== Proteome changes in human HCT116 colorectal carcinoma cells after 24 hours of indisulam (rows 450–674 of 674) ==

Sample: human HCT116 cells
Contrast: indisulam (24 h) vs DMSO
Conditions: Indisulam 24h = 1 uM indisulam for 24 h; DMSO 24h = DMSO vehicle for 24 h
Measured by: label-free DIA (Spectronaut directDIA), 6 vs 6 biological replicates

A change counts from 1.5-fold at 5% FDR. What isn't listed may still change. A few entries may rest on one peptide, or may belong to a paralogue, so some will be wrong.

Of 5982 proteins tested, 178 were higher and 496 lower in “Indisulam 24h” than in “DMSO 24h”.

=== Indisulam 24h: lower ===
SKA1 – SKA complex subunit 1 [Q96BD8] [1.8×]
PIKFYVE – 1-phosphatidylinositol 3-phosphate 5-kinase [Q9Y2I7] [1.8×]
PREPL – Prolyl endopeptidase-like [Q4J6C6] [1.8×]
CDH3 – Cadherin-3 [P22223] [1.8×]
UBR2 – E3 ubiquitin-protein ligase UBR2 [Q8IWV8] [1.8×]
HPSE – Heparanase [Q9Y251] [1.8×]
NUDT8 – Mitochondrial coenzyme A diphosphatase NUDT8 [Q8WV74] [1.7×]
PPFIBP1 – Liprin-beta-1 [Q86W92] [1.7×]
POLA2 – DNA polymerase alpha subunit B [Q14181] [1.7×]
DHRS1 – Dehydrogenase/reductase SDR family member 1 [Q96LJ7] [1.7×]
GTF2H4 – General transcription factor IIH subunit 4 [Q92759] [1.7×]
DPH5 – Diphthine methyl ester synthase [Q9H2P9] [1.7×]
DSN1 – Kinetochore-associated protein DSN1 homolog [Q9H410] [1.7×]
TMEM263 – Transmembrane protein 263 [Q8WUH6] [1.7×]
ABLIM1 – Actin-binding LIM protein 1 [O14639] [1.7×]
LMAN2L – VIP36-like protein [Q9H0V9] [1.7×]
TNFRSF10B – Tumor necrosis factor receptor superfamily member 10B [O14763] [1.7×]
ADGRE5 – Adhesion G protein-coupled receptor E5 [P48960] [1.7×]
TMEM63B – Mechanosensitive cation channel TMEM63B [Q5T3F8] [1.7×]
TNFRSF10A – Tumor necrosis factor receptor superfamily member 10A [O00220] [1.7×]
VPS13C – Intermembrane lipid transfer protein VPS13C [Q709C8] [1.7×]
ATR – Serine/threonine-protein kinase ATR [Q13535] [1.7×]
TSEN54 – tRNA-splicing endonuclease subunit Sen54 [Q7Z6J9] [1.7×]
FAM83F – Protein FAM83F [Q8NEG4] [1.7×]
SIRT6 – NAD-dependent protein deacylase sirtuin-6 [Q8N6T7] [1.7×]
GALNT7 – N-acetylgalactosaminyltransferase 7 [Q86SF2] [1.7×]
NUP58 – Nucleoporin p58/p45 [Q9BVL2] [1.7×]
SLC4A7 – Sodium bicarbonate cotransporter 3 [Q9Y6M7] [1.7×]
WDR45B – WD repeat domain phosphoinositide-interacting protein 3 [Q5MNZ6] [1.7×]
USP13 – Ubiquitin carboxyl-terminal hydrolase 13 [Q92995] [1.7×]
BIRC6 – Dual E2 ubiquitin-conjugating enzyme/E3 ubiquitin-protein ligase BIRC6 [Q9NR09] [1.7×]
FANCI – Fanconi anemia group I protein [Q9NVI1] [1.7×]
PDE6D – Retinal rod rhodopsin-sensitive cGMP 3',5'-cyclic phosphodiesterase subunit delta [O43924] [1.7×]
ORC5 – Origin recognition complex subunit 5 [O43913] [1.7×]
ZFYVE19 – Abscission/NoCut checkpoint regulator [Q96K21] [1.7×]
ABCC4 – ATP-binding cassette sub-family C member 4 [O15439] [1.7×]
PKMYT1 – Membrane-associated tyrosine- and threonine-specific cdc2-inhibitory kinase [Q99640] [1.7×]
GALNT6 – Polypeptide N-acetylgalactosaminyltransferase 6 [Q8NCL4] [1.7×]
XPO6 – Exportin-6 [Q96QU8] [1.7×]
ANKZF1 – tRNA endonuclease ANKZF1 [Q9H8Y5] [1.7×]
ID1 – DNA-binding protein inhibitor ID-1 [P41134] [1.7×]
SPAG1 – Sperm-associated antigen 1 [Q07617] [1.7×]
TRAPPC13 – Trafficking protein particle complex subunit 13 [A5PLN9] [1.7×]
SCLY – Selenocysteine lyase [Q96I15] [1.7×]
ABCB8 – Mitochondrial potassium channel ATP-binding subunit [Q9NUT2] [1.7×]
NSUN2 – RNA cytosine C(5)-methyltransferase NSUN2 [Q08J23] [1.7×]
FADS3 – Fatty acid desaturase 3 [Q9Y5Q0] [1.7×]
WDR48 – WD repeat-containing protein 48 [Q8TAF3] [1.7×]
NT5C3A – Cytosolic 5'-nucleotidase 3A [Q9H0P0] [1.7×]
CAPN7 – Calpain-7 [Q9Y6W3] [1.7×]
HERC2 – E3 ubiquitin-protein ligase HERC2 [O95714] [1.7×]
PLEKHA5 – Pleckstrin homology domain-containing family A member 5 [Q9HAU0] [1.7×]
SNRNP48 – U11/U12 small nuclear ribonucleoprotein 48 kDa protein [Q6IEG0] [1.7×]
MED12 – Mediator of RNA polymerase II transcription subunit 12 [Q93074] [1.7×]
PITHD1 – PITH domain-containing protein 1 [Q9GZP4] [1.7×]
ZWINT – Outer kinetochore KNL1 complex subunit ZWINT [O95229] [1.7×]
DCAF8 – DDB1- and CUL4-associated factor 8 [Q5TAQ9] [1.7×]
PPL – Periplakin [O60437] [1.7×]
ANAPC4 – Anaphase-promoting complex subunit 4 [Q9UJX5] [1.7×]
STX5 – Syntaxin-5 [Q13190] [1.7×]
CHMP3 – Charged multivesicular body protein 3 [Q9Y3E7] [1.7×]
RBSN – Rabenosyn-5 [Q9H1K0] [1.7×]
BAZ2A – Bromodomain adjacent to zinc finger domain protein 2A [Q9UIF9] [1.7×]
EML3 – Echinoderm microtubule-associated protein-like 3 [Q32P44] [1.7×]
NCAPG – Condensin complex subunit 3 [Q9BPX3] [1.7×]
EXOSC1 – Exosome complex component CSL4 [Q9Y3B2] [1.7×]
DHRS11 – Dehydrogenase/reductase SDR family member 11 [Q6UWP2] [1.7×]
SLFN5 – Schlafen family member 5 [Q08AF3] [1.7×]
STC2 – Stanniocalcin-2 [O76061] [1.7×]
PCCB – Propionyl-CoA carboxylase beta chain, mitochondrial [P05166] [1.7×]
ELP3 – Elongator complex protein 3 [Q9H9T3] [1.7×]
ZDHHC5 – Palmitoyltransferase ZDHHC5 [Q9C0B5] [1.7×]
TRIP11 – Thyroid receptor-interacting protein 11 [Q15643] [1.7×]
ZNF330 – Zinc finger protein 330 [Q9Y3S2] [1.7×]
ARHGEF10 – Rho guanine nucleotide exchange factor 10 [O15013] [1.7×]
BCKDHB – 2-oxoisovalerate dehydrogenase subunit beta, mitochondrial [P21953] [1.7×]
PC – Pyruvate carboxylase, mitochondrial [P11498] [1.7×]
FLOT1 – Flotillin-1 [O75955] [1.7×]
UBR5 – E3 ubiquitin-protein ligase UBR5 [O95071] [1.6×]
RUSC1 – AP-4 complex accessory subunit RUSC1 [Q9BVN2] [1.6×]
HEATR3 – HEAT repeat-containing protein 3 [Q7Z4Q2] [1.6×]
DENND10 – DENN domain-containing protein 10 [Q8TCE6] [1.6×]
DHX57 – Putative ATP-dependent RNA helicase DHX57 [Q6P158] [1.6×]
SERPINE2 – Glia-derived nexin [P07093] [1.6×]
GCAT – 2-amino-3-ketobutyrate coenzyme A ligase, mitochondrial [O75600] [1.6×]
DHRS2 – Dehydrogenase/reductase SDR family member 2, mitochondrial [Q13268] [1.6×]
CDC42BPG – Serine/threonine-protein kinase MRCK gamma [Q6DT37] [1.6×]
MAP2 – Microtubule-associated protein 2 [P11137] [1.6×]
GRB7 – Growth factor receptor-bound protein 7 [Q14451] [1.6×]
CRYZL1 – Quinone oxidoreductase-like protein 1 [O95825] [1.6×]
NMRAL1 – NmrA-like family domain-containing protein 1 [Q9HBL8] [1.6×]
NAGK – N-acetyl-D-glucosamine kinase [Q9UJ70] [1.6×]
KANK2 – KN motif and ankyrin repeat domain-containing protein 2 [Q63ZY3] [1.6×]
RHOF – Rho-related GTP-binding protein RhoF [Q9HBH0] [1.6×]
RHOT2 – Mitochondrial Rho GTPase 2 [Q8IXI1] [1.6×]
SLC20A1 – Sodium-dependent phosphate transporter 1 [Q8WUM9] [1.6×]
PWP1 – Periodic tryptophan protein 1 homolog [Q13610] [1.6×]
PHF10 – PHD finger protein 10 [Q8WUB8] [1.6×]
AAAS – Aladin [Q9NRG9] [1.6×]
ANKRD54 – Ankyrin repeat domain-containing protein 54 [Q6NXT1] [1.6×]
NDUFAF7 – Protein arginine methyltransferase NDUFAF7, mitochondrial [Q7L592] [1.6×]
ORC4 – Origin recognition complex subunit 4 [O43929] [1.6×]
HAUS8 – HAUS augmin-like complex subunit 8 [Q9BT25] [1.6×]
OGT – UDP-N-acetylglucosamine--peptide N-acetylglucosaminyltransferase 110 kDa subunit [O15294] [1.6×]
METTL2A – tRNA N(3)-cytidine methyltransferase METTL2A [Q96IZ6] [1.6×]
STAT1 – Signal transducer and activator of transcription 1-alpha/beta [P42224] [1.6×]
EIF2D – Eukaryotic translation initiation factor 2D [P41214] [1.6×]
MTO1 – 5-taurinomethyluridine-[tRNA] synthase subunit MTO1, mitochondrial [Q9Y2Z2] [1.6×]
UAP1L1 – UDP-N-acetylhexosamine pyrophosphorylase-like protein 1 [Q3KQV9] [1.6×]
HDAC6 – Protein deacetylase HDAC6 [Q9UBN7] [1.6×]
MPI – Mannose-6-phosphate isomerase [P34949] [1.6×]
RRN3 – RNA polymerase I-specific transcription initiation factor RRN3 [Q9NYV6] [1.6×]
PLGRKT – Plasminogen receptor (KT) [Q9HBL7] [1.6×]
FOXRED1 – FAD-dependent oxidoreductase domain-containing protein 1 [Q96CU9] [1.6×]
TOP2A – DNA topoisomerase 2-alpha [P11388] [1.6×]
FAM118A – Protein FAM118A [Q9NWS6] [1.6×]
CYP20A1 – Cytochrome P450 20A1 [Q6UW02] [1.6×]
STXBP3 – Syntaxin-binding protein 3 [O00186] [1.6×]
TMEM179B – Transmembrane protein 179B [Q7Z7N9] [1.6×]
SKIC3 – Superkiller complex protein 3 [Q6PGP7] [1.6×]
EED – Polycomb protein EED [O75530] [1.6×]
ITGA3 – Integrin alpha-3 [P26006] [1.6×]
CDC16 – Cell division cycle protein 16 homolog [Q13042] [1.6×]
PARD6B – Partitioning defective 6 homolog beta [Q9BYG5] [1.6×]
THUMPD3 – tRNA (guanine(6)-N(2))-methyltransferase THUMP3 [Q9BV44] [1.6×]
PPWD1 – Peptidylprolyl isomerase domain and WD repeat-containing protein 1 [Q96BP3] [1.6×]
RTN4IP1 – NAD(P)H oxidoreductase RTN4IP1, mitochondrial [Q8WWV3] [1.6×]
REPS1 – RalBP1-associated Eps domain-containing protein 1 [Q96D71] [1.6×]
STXBP4 – Syntaxin-binding protein 4 [Q6ZWJ1] [1.6×]
CKAP5 – Cytoskeleton-associated protein 5 [Q14008] [1.6×]
IGF2R – Cation-independent mannose-6-phosphate receptor [P11717] [1.6×]
MED29 – Mediator of RNA polymerase II transcription subunit 29 [Q9NX70] [1.6×]
CHD1L – Chromodomain-helicase-DNA-binding protein 1-like [Q86WJ1] [1.6×]
NUP54 – Nucleoporin p54 [Q7Z3B4] [1.6×]
NAGA – Alpha-N-acetylgalactosaminidase [P17050] [1.6×]
LRRC1 – Leucine-rich repeat-containing protein 1 [Q9BTT6] [1.6×]
REEP4 – Receptor expression-enhancing protein 4 [Q9H6H4] [1.6×]
RSRC2 – Arginine/serine-rich coiled-coil protein 2 [Q7L4I2] [1.6×]
ARHGAP29 – Rho GTPase-activating protein 29 [Q52LW3] [1.6×]
FLOT2 – Flotillin-2 [Q14254] [1.6×]
SEC14L2 – SEC14-like protein 2 [O76054] [1.6×]
TAF12 – Transcription initiation factor TFIID subunit 12 [Q16514] [1.6×]
DNAH1 – Dynein axonemal heavy chain 1 [Q9P2D7] [1.6×]
ORC3 – Origin recognition complex subunit 3 [Q9UBD5] [1.6×]
NBAS – NBAS subunit of NRZ tethering complex [A2RRP1] [1.6×]
THOC5 – THO complex subunit 5 [Q13769] [1.6×]
MAPRE3 – Microtubule-associated protein RP/EB family member 3 [Q9UPY8] [1.6×]
LYRM2 – LYR motif-containing protein 2 [Q9NU23] [1.6×]
SEL1L3 – Protein sel-1 homolog 3 [Q68CR1] [1.6×]
GGCX – Vitamin K-dependent gamma-carboxylase [P38435] [1.6×]
MT2A – Metallothionein-2 [P02795] [1.6×]
KLHDC4 – Kelch domain-containing protein 4 [Q8TBB5] [1.6×]
SLC44A2 – Choline transporter-like protein 2 [Q8IWA5] [1.6×]
RPL7L1 – Ribosomal protein uL30-like [Q6DKI1] [1.6×]
FHL3 – Four and a half LIM domains protein 3 [Q13643] [1.6×]
MICAL1 – [F-actin]-monooxygenase MICAL1 [Q8TDZ2] [1.6×]
UTP6 – U3 small nucleolar RNA-associated protein 6 homolog [Q9NYH9] [1.6×]
ARPIN – Arpin [Q7Z6K5] [1.6×]
GBF1 – Golgi-specific brefeldin A-resistance guanine nucleotide exchange factor 1 [Q92538] [1.6×]
HIP1R – Huntingtin-interacting protein 1-related protein [O75146] [1.6×]
POP4 – Ribonuclease P protein subunit p29 [O95707] [1.6×]
COQ6 – Ubiquinone biosynthesis monooxygenase COQ6, mitochondrial [Q9Y2Z9] [1.6×]
RAD50 – DNA repair protein RAD50 [Q92878] [1.6×]
HEATR5B – HEAT repeat-containing protein 5B [Q9P2D3] [1.6×]
PLD2 – Phospholipase D2 [O14939] [1.6×]
DICER1 – Endoribonuclease Dicer [Q9UPY3] [1.6×]
SPAG5 – Sperm-associated antigen 5 [Q96R06] [1.6×]
MIOS – GATOR2 complex protein MIOS [Q9NXC5] [1.6×]
ASH2L – Set1/Ash2 histone methyltransferase complex subunit ASH2 [Q9UBL3] [1.6×]
CDK5RAP1 – Mitochondrial tRNA methylthiotransferase CDK5RAP1 [Q96SZ6] [1.6×]
EPS8L2 – Epidermal growth factor receptor kinase substrate 8-like protein 2 [Q9H6S3] [1.6×]
TRAPPC4 – Trafficking protein particle complex subunit 4 [Q9Y296] [1.5×]
NIT1 – Deaminated glutathione amidase [Q86X76] [1.5×]
MRPS12 – Small ribosomal subunit protein uS12m [O15235] [1.5×]
TBP – TATA-box-binding protein [P20226] [1.5×]
HAUS7 – HAUS augmin-like complex subunit 7 [Q99871] [1.5×]
INTS4 – Integrator complex subunit 4 [Q96HW7] [1.5×]
UCKL1 – Uridine-cytidine kinase-like 1 [Q9NWZ5] [1.5×]
AFF4 – AF4/FMR2 family member 4 [Q9UHB7] [1.5×]
STK26 – Serine/threonine-protein kinase 26 [Q9P289] [1.5×]
MOSPD1 – Motile sperm domain-containing protein 1 [Q9UJG1] [1.5×]
CPNE2 – Copine-2 [Q96FN4] [1.5×]
PAPOLA – Poly(A) polymerase alpha [P51003] [1.5×]
CDC27 – Cell division cycle protein 27 homolog [P30260] [1.5×]
SMIM26 – Small integral membrane protein 26 [A0A096LP01] [1.5×]
FAR1 – Fatty acyl-CoA reductase 1 [Q8WVX9] [1.5×]
ORC2 – Origin recognition complex subunit 2 [Q13416] [1.5×]
SLC4A2 – Anion exchange protein 2 [P04920] [1.5×]
SLC35F6 – Solute carrier family 35 member F6 [Q8N357] [1.5×]
NSMCE4A – Non-structural maintenance of chromosomes element 4 homolog A [Q9NXX6] [1.5×]
ANAPC2 – Anaphase-promoting complex subunit 2 [Q9UJX6] [1.5×]
LIMS1 – LIM and senescent cell antigen-like-containing domain protein 1 [P48059] [1.5×]
RABEPK – Rab9 effector protein with kelch motifs [Q7Z6M1] [1.5×]
CNOT6L/CNOT6 – CCR4-NOT transcription complex subunit 6-like [Q96LI5] [1.5×]
CLCN3 – H(+)/Cl(-) exchange transporter 3 [P51790] [1.5×]
TRMT11 – tRNA (guanine(10)-N(2))-methyltransferase TRMT11 [Q7Z4G4] [1.5×]
MAD2L2 – Mitotic spindle assembly checkpoint protein MAD2B [Q9UI95] [1.5×]
SLC12A6/SLC12A4 – Solute carrier family 12 member 6 [Q9UHW9] [1.5×]
GRIPAP1 – GRIP1-associated protein 1 [Q4V328] [1.5×]
POLE4 – DNA polymerase epsilon subunit 4 [Q9NR33] [1.5×]
RNF149 – E3 ubiquitin-protein ligase RNF149 [Q8NC42] [1.5×]
CCDC50 – Coiled-coil domain-containing protein 50 [Q8IVM0] [1.5×]
UACA – Uveal autoantigen with coiled-coil domains and ankyrin repeats [Q9BZF9] [1.5×]
ATP6V0A1 – V-type proton ATPase 116 kDa subunit a 1 [Q93050] [1.5×]
WDR73 – Integrator complex assembly factor WDR73 [Q6P4I2] [1.5×]
ELMO2 – Engulfment and cell motility protein 2 [Q96JJ3] [1.5×]
NT5DC3 – 5'-nucleotidase domain-containing protein 3 [Q86UY8] [1.5×]
QTRT2 – Queuine tRNA-ribosyltransferase accessory subunit 2 [Q9H974] [1.5×]
NCAPD2 – Condensin complex subunit 1 [Q15021] [1.5×]
TRIM65 – E3 ubiquitin-protein ligase TRIM65 [Q6PJ69] [1.5×]
MMS19 – MMS19 nucleotide excision repair protein homolog [Q96T76] [1.5×]
CCS – Copper chaperone for superoxide dismutase [O14618] [1.5×]
SSNA1 – Microtubule nucleation factor SSNA1 [O43805] [1.5×]
GYS1 – Glycogen [starch] synthase, muscle [P13807] [1.5×]
ANKRD28 – Serine/threonine-protein phosphatase 6 regulatory ankyrin repeat subunit A [O15084] [1.5×]
WDHD1 – WD repeat and HMG-box DNA-binding protein 1 [O75717] [1.5×]
THOC1 – THO complex subunit 1 [Q96FV9] [1.5×]
SYNJ2 – Synaptojanin-2 [O15056] [1.5×]
TFDP1 – Transcription factor Dp-1 [Q14186] [1.5×]
QKI – KH domain-containing RNA-binding protein QKI [Q96PU8] [1.5×]
NCAPH – Condensin complex subunit 2 [Q15003] [1.5×]
ATP2B4 – Plasma membrane calcium-transporting ATPase 4 [P23634] [1.5×]
WDR11 – WD repeat-containing protein 11 [Q9BZH6] [1.5×]
TP53I3 – Quinone oxidoreductase PIG3 [Q53FA7] [1.5×]
CC2D1A – Coiled-coil and C2 domain-containing protein 1A [Q6P1N0] [1.5×]